Title: PF3D7_0612200 (Leucine-rich repeat protein) in Plasmodium falciparum

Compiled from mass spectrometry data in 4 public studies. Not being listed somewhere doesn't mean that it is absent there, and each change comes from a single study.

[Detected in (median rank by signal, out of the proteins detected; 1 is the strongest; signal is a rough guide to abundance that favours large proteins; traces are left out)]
  gametocytes	rank 1300 of 4300 (1 study)
  asexual blood stage (Plasmodium falciparum with Homo sapiens)	rank 2300 of 5900 (1 study)
  cultured cells	rank 2100 of 3900 (2 studies, 1800 to 2500)

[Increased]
  Plasmodium falciparum parasites in cultured human red blood cells, whole cell lysate; GID1 knockout vs wild type: 2.1x (n=5)
  Plasmodium falciparum parasites in cultured human red blood cells, whole cell lysate; GID2 knockout vs wild type: 3.4x (n=5)

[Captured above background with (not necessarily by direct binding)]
  streptavidin pull-downs from Plasmodium falciparum 3D7-iGP stage III gametocytes grown in human erythrocytes; SPM3-BirA*-GFP pull-down vs parental control pull-down: 2.2x (n=3)